# CYGB Cytoglobin in Gallus gallus [Q5QRU7]

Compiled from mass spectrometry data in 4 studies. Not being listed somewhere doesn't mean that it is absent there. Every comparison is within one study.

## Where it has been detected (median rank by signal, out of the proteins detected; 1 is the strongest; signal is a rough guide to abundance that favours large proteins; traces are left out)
* chondrogenic micromass culture [#2000 of 5900 (1 study)]
* brain [#2600 of 6300 (1 study)]
* bursa of Fabricius (Gallus gallus with Reticuloendotheliosis virus) [#3800 of 5600 (1 study)]

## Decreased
* chondrogenic micromass cultures from chicken embryonic limb bud chondroprogenitor cells | day 15 vs day 1 of chondrogenic culture | 2.4× (n=3)

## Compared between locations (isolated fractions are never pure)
* Gallus gallus embryo cells | migrasomes (collagen) vs cell body | 1.7× higher (n=3)